# Emc6 (ER membrane protein complex subunit 6) in Rattus norvegicus

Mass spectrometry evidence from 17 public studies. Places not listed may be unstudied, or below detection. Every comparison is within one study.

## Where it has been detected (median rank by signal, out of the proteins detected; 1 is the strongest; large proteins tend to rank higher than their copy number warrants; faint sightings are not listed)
• cerebral cortex: rank 1400 of 3900 (1 study)
• kidney: rank 2900 of 7600 (2 studies, 1300 to 4400)
• liver: rank 2200 of 4300 (4 studies, 1900 to 2600)
• heart left ventricle: rank 2200 of 3900 (1 study)
• cardiomyocytes: rank 2500 of 4000 (1 study)
• INS-1E cells: rank 4000 of 10000 (1 study)
• heart: rank 3100 of 5500 (2 studies, 1900 to 4400)
• medial prefrontal cortex: rank 3000 of 4500 (1 study)
• primitive heart tube: rank 3900 of 7100 (1 study)
• hippocampus: rank 4300 of 8500 (2 studies, 2900 to 5600)
• heart primordium: rank 4200 of 7200 (1 study)
• bone marrow mesenchymal stromal cells: rank 4500 of 7300 (1 study)

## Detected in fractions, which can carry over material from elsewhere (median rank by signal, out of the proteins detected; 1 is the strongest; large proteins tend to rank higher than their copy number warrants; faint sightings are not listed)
• INS-1E cells, membranes: rank 2300 of 9300 (1 study)

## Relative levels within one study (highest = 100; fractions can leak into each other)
• fractions of INS-1E cells: membranes 100, whole 51, nucleus 13

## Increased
• angiotumoroids of primary rat breast tumor cells co-cultured with adipose-derived microvascular fragments in low-attachment culture vs spheroids of rat adipose-derived microvascular fragments grown in low-attachment culture; angiotumoroid (tumor cells plus microvascular fragments) vs microvascular fragment spheroid: 1.7-fold (n=4)

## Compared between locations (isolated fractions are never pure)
• Rattus norvegicus INS-1E cells; membrane fraction vs total lysate: 1.6-fold higher (n=3)
• Rattus norvegicus INS-1E cells; nucleus vs total lysate: 3.9-fold lower (n=3)